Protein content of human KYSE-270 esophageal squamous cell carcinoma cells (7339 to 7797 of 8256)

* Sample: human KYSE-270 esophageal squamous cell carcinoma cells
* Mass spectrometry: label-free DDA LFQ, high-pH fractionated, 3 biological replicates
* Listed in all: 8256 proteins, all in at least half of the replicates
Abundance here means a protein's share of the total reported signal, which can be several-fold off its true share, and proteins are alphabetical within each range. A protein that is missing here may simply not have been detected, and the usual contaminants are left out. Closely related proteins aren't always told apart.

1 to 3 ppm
gene	description
ABCA3	Phospholipid-transporting ATPase ABCA3
ABHD17C	Alpha/beta hydrolase domain-containing protein 17C
ABITRAM	Protein Abitram
ABL2	Tyrosine-protein kinase ABL2
ACTR3B	Actin-related protein 3B
ADAP2	Arf-GAP with dual PH domain-containing protein 2
ADAT3	Probable inactive tRNA-specific adenosine deaminase-like protein 3
ADCK5	Uncharacterized aarF domain-containing protein kinase 5
ADGRG6	Adhesion G-protein coupled receptor G6
AK6	Adenylate kinase isoenzyme 6
ALG12	Dol-P-Man:Man(7)GlcNAc(2)-PP-Dol alpha-1,6-mannosyltransferase
ANKRD11	Ankyrin repeat domain-containing protein 11
ANKRD13A	Ankyrin repeat domain-containing protein 13A
ARHGAP10	Rho GTPase-activating protein 10
ARHGEF4	Rho guanine nucleotide exchange factor 4
ARL5B	ADP-ribosylation factor-like protein 5B
ASPHD1	Aspartate beta-hydroxylase domain-containing protein 1
ASPHD2	Aspartate beta-hydroxylase domain-containing protein 2
ATG101	Autophagy-related protein 101
ATG7	Ubiquitin-like modifier-activating enzyme ATG7
ATP23	Mitochondrial inner membrane protease ATP23 homolog
ATP7B	Copper-transporting ATPase 2
ATXN1L	Ataxin-1-like
AURKAIP1	Small ribosomal subunit protein mS38
BCL11B	B-cell lymphoma/leukemia 11B
BFAR	Bifunctional apoptosis regulator
BLOC1S4	Biogenesis of lysosome-related organelles complex 1 subunit 4
BNIP2	BCL2/adenovirus E1B 19 kDa protein-interacting protein 2
BRWD1	Bromodomain and WD repeat-containing protein 1
BRWD3	Bromodomain and WD repeat-containing protein 3
C2orf69	Mitochondrial protein C2orf69
C3orf38	Uncharacterized protein C3orf38
C6orf136	Uncharacterized protein C6orf136
CAPRIN2	Caprin-2
CASP4	Caspase-4
CCDC126	Coiled-coil domain-containing protein 126
CCDC174	Coiled-coil domain-containing protein 174
CCM2	Cerebral cavernous malformations 2 protein
CD63	CD63 antigen
CDC37L1	Hsp90 co-chaperone Cdc37-like 1
CDC42SE2	CDC42 small effector protein 2
CDH6	Cadherin-6
CENATAC	Centrosomal AT-AC splicing factor
CEP192	Centrosomal protein of 192 kDa
CEP44	Centrosomal protein of 44 kDa
CGREF1	Cell growth regulator with EF hand domain protein 1
CHFR	E3 ubiquitin-protein ligase CHFR
CHMP4A	Charged multivesicular body protein 4a
CHPT1	Cholinephosphotransferase 1
CHSY1	Chondroitin sulfate synthase 1
CIR1	Corepressor interacting with RBPJ 1
CLCN2	Chloride channel protein 2
CLK1	Dual specificity protein kinase CLK1
CMC2	COX assembly mitochondrial protein 2 homolog
CMTR2	Cap-specific mRNA (nucleoside-2'-O-)-methyltransferase 2
CNEP1R1	Nuclear envelope phosphatase-regulatory subunit 1
CNNM2	Metal transporter CNNM2
CNOT4	CCR4-NOT transcription complex subunit 4
COBLL1	Cordon-bleu protein-like 1
COL9A3	Collagen alpha-3(IX) chain
COQ10B	Coenzyme Q-binding protein COQ10 homolog B, mitochondrial
CPQ	Carboxypeptidase Q
CRTAC1	Cartilage acidic protein 1
CTU2	Cytoplasmic tRNA 2-thiolation protein 2
CYB5R2	NADH-cytochrome b5 reductase 2
CYP1B1	Cytochrome P450 1B1
CYP2U1	Cytochrome P450 2U1
DCAF5	DDB1- and CUL4-associated factor 5
DCAF6	DDB1- and CUL4-associated factor 6
DCN	Decorin
DCUN1D4	DCN1-like protein 4
DENND6A	Protein DENND6A
DEPDC1B	DEP domain-containing protein 1B
DMXL1	DmX-like protein 1
DOCK10	Dedicator of cytokinesis protein 10
DPF3	Zinc finger protein DPF3
DPP4	Dipeptidyl peptidase 4
DTWD2	tRNA-uridine aminocarboxypropyltransferase 2
DZIP3	E3 ubiquitin-protein ligase DZIP3
EXO1	Exonuclease 1
FAM184B	Protein FAM184B
FAM50B	Protein FAM50B
FANCE	Fanconi anemia group E protein
FBXO45	F-box/SPRY domain-containing protein 1
FGF2	Fibroblast growth factor 2
FIG4	Polyphosphoinositide phosphatase
FRMD4A	FERM domain-containing protein 4A
FYN	Tyrosine-protein kinase Fyn
FZD1	Frizzled-1
FZR1	Fizzy-related protein homolog
GGNBP2	Gametogenetin-binding protein 2
GNA12	Guanine nucleotide-binding protein subunit alpha-12
GPRIN2	G protein-regulated inducer of neurite outgrowth 2
GSTT2B/GSTT2	Glutathione S-transferase theta-2B
GTF2IRD1	General transcription factor II-I repeat domain-containing protein 1
GZF1	GDNF-inducible zinc finger protein 1
HCK	Tyrosine-protein kinase HCK
HDGFL3	Hepatoma-derived growth factor-related protein 3
HENMT1	Small RNA 2'-O-methyltransferase
HJURP	Holliday junction recognition protein
HLA-H	Putative HLA class I histocompatibility antigen, alpha chain H
HOMER2	Homer protein homolog 2
HOXB13	Homeobox protein Hox-B13
HOXB9	Homeobox protein Hox-B9
HOXC10	Homeobox protein Hox-C10
HPSE	Heparanase
HSPBAP1	HSPB1-associated protein 1
IGFBPL1	Insulin-like growth factor-binding protein-like 1
IL13RA1	Interleukin-13 receptor subunit alpha-1
INO80E	INO80 complex subunit E
IP6K1	Inositol hexakisphosphate kinase 1
IRX1	Iroquois-class homeodomain protein IRX-1
KALRN	Kalirin
KCTD20	BTB/POZ domain-containing protein KCTD20
KCTD3	BTB/POZ domain-containing protein KCTD3
KIAA0586	Protein TALPID3
KIF13A	Kinesin-like protein KIF13A
KLF13	Krueppel-like factor 13
KXD1	KxDL motif-containing protein 1
LCK	Tyrosine-protein kinase Lck
LCOR	Ligand-dependent corepressor
LENG1	Leukocyte receptor cluster member 1
LGR4	Leucine-rich repeat-containing G-protein coupled receptor 4
LIFR	Leukemia inhibitory factor receptor
LIMD1	LIM domain-containing protein 1
LIN7A	Protein lin-7 homolog A
LPAR3	Lysophosphatidic acid receptor 3
LRCH2	Leucine-rich repeat and calponin homology domain-containing protein 2
LRRC38	Leucine-rich repeat-containing protein 38
LRRC7	Leucine-rich repeat-containing protein 7
LRRC75A	Leucine-rich repeat-containing protein 75A
MAD2L1BP	MAD2L1-binding protein
MANEAL	Glycoprotein endo-alpha-1,2-mannosidase-like protein
MAP3K1	Mitogen-activated protein kinase kinase kinase 1
MAP3K7	Mitogen-activated protein kinase kinase kinase 7
MAP4K1	Mitogen-activated protein kinase kinase kinase kinase 1
MAP4K3	Mitogen-activated protein kinase kinase kinase kinase 3
MAPKAP1	Target of rapamycin complex 2 subunit MAPKAP1
MAPKAPK3	MAP kinase-activated protein kinase 3
MBNL2	Muscleblind-like protein 2
MBOAT2	Membrane-bound glycerophospholipid O-acyltransferase 2
MCM8	DNA helicase MCM8
MCPH1	Microcephalin
MCTP2	Multiple C2 and transmembrane domain-containing protein 2
MED13L	Mediator of RNA polymerase II transcription subunit 13-like
MED29	Mediator of RNA polymerase II transcription subunit 29
MED7	Mediator of RNA polymerase II transcription subunit 7
METTL2A	tRNA N(3)-cytidine methyltransferase METTL2A
MFGE8	Lactadherin
MFSD8	Major facilitator superfamily domain-containing protein 8
Mgu	Uroporphyrinogen-III synthase
MICALL2	MICAL-like protein 2
MID1IP1	Mid1-interacting protein 1
MIEF1	Mitochondrial dynamics protein MIEF1
MIER2	Mesoderm induction early response protein 2
MIER3	Mesoderm induction early response protein 3
MISP3	Uncharacterized protein MISP3
MLH3	DNA mismatch repair protein Mlh3
MMP15	Matrix metalloproteinase-15
MOSPD1	Motile sperm domain-containing protein 1
MROH1	Maestro heat-like repeat-containing protein family member 1
MSMO1	Methylsterol monooxygenase 1
MSX2	Homeobox protein MSX-2
MYL9	Myosin regulatory light polypeptide 9
MYNN	Myoneurin
NAA38	N-alpha-acetyltransferase 38, NatC auxiliary subunit
NAA40	N-alpha-acetyltransferase 40
NABP2	SOSS complex subunit B1
NAP1L5	Nucleosome assembly protein 1-like 5
NDFIP2	NEDD4 family-interacting protein 2
NEIL1	Endonuclease 8-like 1
NFKBIB	NF-kappa-B inhibitor beta
NKD2	Protein naked cuticle homolog 2
NLRP1	NACHT, LRR and PYD domains-containing protein 1
NOS2	Nitric oxide synthase, inducible
NPHP4	Nephrocystin-4
NPW	Neuropeptide W
NQO2	Ribosyldihydronicotinamide dehydrogenase [quinone]
NR1H2	Oxysterols receptor LXR-beta
NRBF2	Nuclear receptor-binding factor 2
NUBPL	Iron-sulfur cluster transfer protein NUBPL
NXPH4	Neurexophilin-4
OVCA2	Esterase OVCA2
OXR1	Oxidation resistance protein 1
PACS2	Phosphofurin acidic cluster sorting protein 2
PAQR7	Membrane progestin receptor alpha
PARD6B	Partitioning defective 6 homolog beta
PAXIP1	PAX-interacting protein 1
PCDH1	Protocadherin-1
PCDHB2	Protocadherin beta-2
PCNX1	Pecanex-like protein 1
PCSK5	Proprotein convertase subtilisin/kexin type 5
PEX26	Peroxisome assembly protein 26
PGGT1B	Geranylgeranyl transferase type-1 subunit beta
PHF21A	PHD finger protein 21A
PHKA1	Phosphorylase b kinase regulatory subunit alpha, skeletal muscle isoform
PHLDB3	Pleckstrin homology-like domain family B member 3
PIAS3	E3 SUMO-protein ligase PIAS3
PIGQ	Phosphatidylinositol N-acetylglucosaminyltransferase subunit Q
PIK3CD	Phosphatidylinositol 4,5-bisphosphate 3-kinase catalytic subunit delta isoform
PIP4P1	Type 1 phosphatidylinositol 4,5-bisphosphate 4-phosphatase
PKD2	Polycystin-2
PLA2G12A	Group XIIA secretory phospholipase A2
PLD6	Mitochondrial cardiolipin hydrolase
PLEKHG5	Pleckstrin homology domain-containing family G member 5
PLEKHN1	Pleckstrin homology domain-containing family N member 1
PLXNA3	Plexin-A3
POC5	Centrosomal protein POC5
POLL	DNA polymerase lambda
POLR3H	DNA-directed RNA polymerase III subunit RPC8
POMT2	Protein O-mannosyl-transferase 2
PPP1R11	E3 ubiquitin-protein ligase PPP1R11
PPP2R2D	Serine/threonine-protein phosphatase 2A 55 kDa regulatory subunit B delta isoform
PRKAG2	5'-AMP-activated protein kinase subunit gamma-2
PRKD1	Serine/threonine-protein kinase D1
PRMT7	Protein arginine N-methyltransferase 7
PTHLH	Parathyroid hormone-related protein
PTPN18	Tyrosine-protein phosphatase non-receptor type 18
PWWP2B	PWWP domain-containing protein 2B
PYROXD1	Pyridine nucleotide-disulfide oxidoreductase domain-containing protein 1
QNG1	Queuosine 5'-phosphate N-glycosylase/hydrolase
R3HDM2	R3H domain-containing protein 2
RAB42	Ras-related protein Rab-42
RAD17	Cell cycle checkpoint protein RAD17
RAD51B	DNA repair protein RAD51 homolog 2
RAD9A	Cell cycle checkpoint control protein RAD9A
RALGAPA1	Ral GTPase-activating protein subunit alpha-1
RAP1GAP	Rap1 GTPase-activating protein 1
RAP1GAP2	Rap1 GTPase-activating protein 2
RAP2A	Ras-related protein Rap-2a
RBM41	RNA-binding protein 41
RC3H2	Roquin-2
RECQL4	ATP-dependent DNA helicase Q4
RIOK3	Serine/threonine-protein kinase RIO3
RNF216	E3 ubiquitin-protein ligase RNF216
RNF5	E3 ubiquitin-protein ligase RNF5
RRM2B	Ribonucleoside-diphosphate reductase subunit M2 B
RTTN	Rotatin
SAC3D1	SAC3 domain-containing protein 1
SALL3	Sal-like protein 3
SC5D	Lathosterol oxidase
SCAI	Protein SCAI
SCAND1	SCAN domain-containing protein 1
SCAP	Sterol regulatory element-binding protein cleavage-activating protein
SCARF2	Scavenger receptor class F member 2
SDC2	Syndecan-2
SELENOM	Selenoprotein M
SERAC1	Protein SERAC1
SERPINB9	Serpin B9
SGO1	Shugoshin 1
SHANK2	SH3 and multiple ankyrin repeat domains protein 2
SHB	SH2 domain-containing adapter protein B
SIPA1L3	Signal-induced proliferation-associated 1-like protein 3
SKA1	SKA complex subunit 1
SLBP	Histone RNA hairpin-binding protein
SLC18B1	MFS-type transporter SLC18B1
SLC19A3	Thiamine transporter 2
SLC25A16	Solute carrier family 25 member 16
SLC25A26	Mitochondrial S-adenosylmethionine carrier protein
SLC29A2	Equilibrative nucleoside transporter 2
SLC31A1	High affinity copper uptake protein 1
SLC35A1	CMP-sialic acid transporter
SLC37A1	Glucose-6-phosphate exchanger SLC37A1
SLC37A4	Glucose-6-phosphate exchanger SLC37A4
SLC43A1	Large neutral amino acids transporter small subunit 3
SLCO3A1	Solute carrier organic anion transporter family member 3A1
SMAD4	Mothers against decapentaplegic homolog 4
SMIM26	Small integral membrane protein 26
SMIM8	Small integral membrane protein 8
SMPD1	Sphingomyelin phosphodiesterase
SNF8	Vacuolar-sorting protein SNF8
SNRNP35	U11/U12 small nuclear ribonucleoprotein 35 kDa protein
SOX7	Transcription factor SOX-7
SPIN2B/SPIN2A	Spindlin-2B
SPRED2	Sprouty-related, EVH1 domain-containing protein 2
SSNA1	Microtubule nucleation factor SSNA1
SSX2IP	Afadin- and alpha-actinin-binding protein
STEAP2	Metalloreductase STEAP2
STK32C	Serine/threonine-protein kinase 32C
STX1B	Syntaxin-1B
STXBP4	Syntaxin-binding protein 4
SV2A	Synaptic vesicle glycoprotein 2A
SYNJ2	Synaptojanin-2
SYNM	Synemin
TAF1L	Transcription initiation factor TFIID subunit 1-like
TBC1D1	TBC1 domain family member 1
TBC1D17	TBC1 domain family member 17
TBC1D30	TBC1 domain family member 30
TCEAL1	Transcription elongation factor A protein-like 1
TDRD3	Tudor domain-containing protein 3
TECPR2	Tectonin beta-propeller repeat-containing protein 2
TEDC2	Tubulin epsilon and delta complex protein 2
TENT5A	Terminal nucleotidyltransferase 5A
TEPSIN	AP-4 complex accessory subunit Tepsin
TFCP2L1	Transcription factor CP2-like protein 1
TGFB1	Transforming growth factor beta-1 proprotein
TGFBR3	Transforming growth factor beta receptor type 3
TIGD5	Tigger transposable element-derived protein 5
TIPIN	TIMELESS-interacting protein
TM2D3	TM2 domain-containing protein 3
TMCO6	Transmembrane and coiled-coil domain-containing protein 6
TMEM131L	Transmembrane protein 131-like
TMEM53	Transmembrane protein 53
TMEM98	Transmembrane protein 98
TNIP2	TNFAIP3-interacting protein 2
TNRC6A	Trinucleotide repeat-containing gene 6A protein
TPRN	Taperin
TRAPPC9	Trafficking protein particle complex subunit 9
TRIAP1	TP53-regulated inhibitor of apoptosis 1
TRIM38	E3 ubiquitin-protein ligase TRIM38
TRMT10A	tRNA methyltransferase 10 homolog A
TRMT2B	tRNA (uracil-5-)-methyltransferase homolog B
TSC1	Hamartin
TSHZ2	Teashirt homolog 2
TSNARE1	t-SNARE domain-containing protein 1
TSPAN4	Tetraspanin-4
TSR2	Pre-rRNA-processing protein TSR2 homolog
TTC39A	Tetratricopeptide repeat protein 39A
UBE2B	Ubiquitin-conjugating enzyme E2 B
UBE2R2	Ubiquitin-conjugating enzyme E2 R2
UBP1	Upstream-binding protein 1
UXT	Protein UXT
WDR24	GATOR2 complex protein WDR24
WDR25	WD repeat-containing protein 25
WNK2	Serine/threonine-protein kinase WNK2
WNK3	Serine/threonine-protein kinase WNK3
WWP1	NEDD4-like E3 ubiquitin-protein ligase WWP1
ZBED4	Zinc finger BED domain-containing protein 4
ZBTB14	Zinc finger and BTB domain-containing protein 14
ZBTB24	Zinc finger and BTB domain-containing protein 24
ZBTB38	Zinc finger and BTB domain-containing protein 38
ZBTB5	Zinc finger and BTB domain-containing protein 5
ZDBF2	DBF4-type zinc finger-containing protein 2
ZDHHC18	Palmitoyltransferase ZDHHC18
ZFAND3	AN1-type zinc finger protein 3
ZFP90	Zinc finger protein 90 homolog
ZFX/ZFY	Zinc finger X-chromosomal protein
ZFYVE19	Abscission/NoCut checkpoint regulator
ZKSCAN4	Zinc finger protein with KRAB and SCAN domains 4
ZNF202	Zinc finger protein 202
ZNF319	Zinc finger protein 319
ZNF440	Zinc finger protein 440
ZNF564	Zinc finger protein 564
ZNF827	Zinc finger protein 827
ZNRF1	E3 ubiquitin-protein ligase ZNRF1

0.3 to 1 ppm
symbol	name
ABL1	Tyrosine-protein kinase ABL1
ADA	Adenosine deaminase
ALKBH7	Alpha-ketoglutarate-dependent dioxygenase alkB homolog 7, mitochondrial
AMIGO1	Amphoterin-induced protein 1
ANKRD18A	Ankyrin repeat domain-containing protein 18A
AP1AR	AP-1 complex-associated regulatory protein
ARHGEF6	Rho guanine nucleotide exchange factor 6
ARHGEF9	Rho guanine nucleotide exchange factor 9
ARID5B	AT-rich interactive domain-containing protein 5B
ARMC7	Armadillo repeat-containing protein 7
ASB6	Ankyrin repeat and SOCS box protein 6
ASTN2	Astrotactin-2
ATG12	Ubiquitin-like protein ATG12
BACE2	Beta-secretase 2
BAZ2B	Bromodomain adjacent to zinc finger domain protein 2B
BRK1	Protein BRICK1
C16orf87	UPF0547 protein C16orf87
C1QL4	Complement C1q-like protein 4
CAND2	Cullin-associated NEDD8-dissociated protein 2
CARD10	Caspase recruitment domain-containing protein 10
CASKIN2	Caskin-2
CEP78	Centrosomal protein of 78 kDa
CHIC2	Cysteine-rich hydrophobic domain-containing protein 2
CLCN5	H(+)/Cl(-) exchange transporter 5
CLEC11A	C-type lectin domain family 11 member A
CNTFR	Ciliary neurotrophic factor receptor subunit alpha
CNTN3	Contactin-3
CTSF	Cathepsin F
CYSTM1	Cysteine-rich and transmembrane domain-containing protein 1
DEF8	Differentially expressed in FDCP 8 homolog
DOCK11	Dedicator of cytokinesis protein 11
EBF1	Transcription factor COE1
EPB41L4A	Band 4.1-like protein 4A
ERN1	Serine/threonine-protein kinase/endoribonuclease IRE1
FADS6	Fatty acid desaturase 6
FANCF	Fanconi anemia group F protein
FKBP7	Peptidyl-prolyl cis-trans isomerase FKBP7
FOXE1	Forkhead box protein E1
FOXJ2	Forkhead box protein J2
GABARAP	Gamma-aminobutyric acid receptor-associated protein
GJB5	Gap junction beta-5 protein
GPBP1	Vasculin
HIVEP1	Zinc finger protein 40
HRH1	Histamine H1 receptor
IFT70A/IFT70B	Intraflagellar transport protein 70A
JAG1	Protein jagged-1
JMJD8	JmjC domain-containing protein 8
KBTBD7	Kelch repeat and BTB domain-containing protein 7
KCMF1	E3 ubiquitin-protein ligase KCMF1
KCTD11	BTB/POZ domain-containing protein KCTD11
KIAA1143	Uncharacterized protein KIAA1143
KLHL15	Kelch-like protein 15
LRR1	Leucine-rich repeat protein 1
MAB21L1/MAB21L2	Putative nucleotidyltransferase MAB21L1
MAGEA3	Melanoma-associated antigen 3
MANEA	Glycoprotein endo-alpha-1,2-mannosidase
MAP9	Microtubule-associated protein 9
MAPRE3	Microtubule-associated protein RP/EB family member 3
MFSD5	Molybdate-anion transporter
MOCOS	Molybdenum cofactor sulfurase
MTCL3	Microtubule cross-linking factor 3
NEDD9	Enhancer of filamentation 1
NELL2	Protein kinase C-binding protein NELL2
NRROS	Transforming growth factor beta activator LRRC33
NUDT12	NAD-capped RNA hydrolase NUDT12
NUDT6	Nucleoside diphosphate-linked moiety X motif 6
ODF2L	Protein BCAP
PAPLN	Papilin
PCBP4	Poly(rC)-binding protein 4
PEG3	Paternally-expressed gene 3 protein
PEX12	Peroxisome assembly protein 12
PLEKHM2	Pleckstrin homology domain-containing family M member 2
POLG	DNA polymerase subunit gamma-1
PPM1H	Protein phosphatase 1H
PPP4R3B	Serine/threonine-protein phosphatase 4 regulatory subunit 3B
PPP4R4	Serine/threonine-protein phosphatase 4 regulatory subunit 4
PSMC3IP	Homologous-pairing protein 2 homolog
RASSF8	Ras association domain-containing protein 8
RNF115	E3 ubiquitin-protein ligase RNF115
RPS6KC1	Ribosomal protein S6 kinase delta-1
RYBP	RING1 and YY1-binding protein
SFMBT2	Scm-like with four MBT domains protein 2
SH3YL1	SH3 domain-containing YSC84-like protein 1
SIPA1L2	Signal-induced proliferation-associated 1-like protein 2
SLC16A7	Monocarboxylate transporter 2
SLC25A43	Solute carrier family 25 member 43
SLC32A1	Vesicular inhibitory amino acid transporter
SLC35C1	GDP-fucose transporter 1
SLC35E2B/SLC35E2A	Solute carrier family 35 member E2B
SLC9A8	Sodium/hydrogen exchanger 8
SMURF2	E3 ubiquitin-protein ligase SMURF2
SNX25	Sorting nexin-25
SSBP3	Single-stranded DNA-binding protein 3
TADA2B	Transcriptional adapter 2-beta
TBL1Y	F-box-like/WD repeat-containing protein TBL1Y
TESK2	Dual specificity testis-specific protein kinase 2
THBS4	Thrombospondin-4
TMEM38A	Trimeric intracellular cation channel type A
TMEM62	Transmembrane protein 62
TNFRSF1A	Tumor necrosis factor receptor superfamily member 1A
TOX2	TOX high mobility group box family member 2
TPPP	Tubulin polymerization-promoting protein
TRAPPC2B/TRAPPC2	Trafficking protein particle complex subunit 2B
TRAPPC2L	Trafficking protein particle complex subunit 2-like protein
TSR3	18S rRNA aminocarboxypropyltransferase
TTC39C	Tetratricopeptide repeat protein 39C
UBE2E2	Ubiquitin-conjugating enzyme E2 E2
WDFY2	WD repeat and FYVE domain-containing protein 2
YJU2B	Probable splicing factor YJU2B
ZC3H10	Zinc finger CCCH domain-containing protein 10
ZNF268	Zinc finger protein 268
ZNF443/ZNF799	Zinc finger protein 443
ZNF664	Zinc finger protein 664
ZNF703	Zinc finger protein 703